Drosophila melanogaster Importin subunit alpha (Kap-alpha3)

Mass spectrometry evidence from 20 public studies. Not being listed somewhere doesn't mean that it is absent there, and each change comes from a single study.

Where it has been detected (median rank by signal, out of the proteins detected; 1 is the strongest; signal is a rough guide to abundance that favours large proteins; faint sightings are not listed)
testis: rank 660 of 5700 (1 study)
whole body: rank 800 of 4900 (2 studies, 630 to 980)
larva: rank 830 of 5100 (2 studies, 760 to 910)
prepupa: rank 1000 of 6900 (1 study)
head: rank 940 of 5300 (3 studies, 660 to 1100)
S2 cells: rank 500 of 1400 (1 study)
S2 cells (Drosophila melanogaster with Cricket paralysis virus): rank 510 of 1400 (1 study)
embryo: rank 560 of 1600 (1 study)
S2R+ cells: rank 930 of 4200 (1 study)
flight muscle: rank 780 of 2200 (1 study)
trachea: rank 460 of 700 (1 study)
female reproductive tract: rank 740 of 1700 (1 study)
midgut: rank 840 of 1900 (2 studies, 830 to 850)
male accessory gland: rank 770 of 1500 (1 study)

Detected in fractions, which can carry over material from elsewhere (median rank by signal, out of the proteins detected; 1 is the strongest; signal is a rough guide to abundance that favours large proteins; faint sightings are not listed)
Kc167 cells, nucleus: rank 360 of 3600 (1 study)
S2 cells, lipid droplets: rank 390 of 4100 (1 study)
L2-4 cells, soluble nuclear extract: rank 380 of 3800 (1 study)
L2-4 cells, final pellet: rank 430 of 3300 (1 study)
embryo, nucleus: rank 480 of 3600 (1 study)
L2-4 cells, chromatin: rank 520 of 3400 (1 study)
L2-4 cells, cytoplasm: rank 520 of 3300 (1 study)
L2-4 cells, membranes: rank 580 of 3900 (1 study)

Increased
salm knockdown vs wild type — indirect flight muscles of adult Drosophila melanogaster — 1.4× (n=2)

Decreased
POLγ exonuclease-deficient mtDNA mutator vs tamas wild-type control — fat body of third instar Drosophila melanogaster larvae — 1.6× (n=4)

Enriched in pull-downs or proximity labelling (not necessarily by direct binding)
anti-dCoREST pull-down vs IgG control — anti-dCoREST pull-downs from nuclear extracts of Drosophila melanogaster S2 cells — 2.5× (n=4)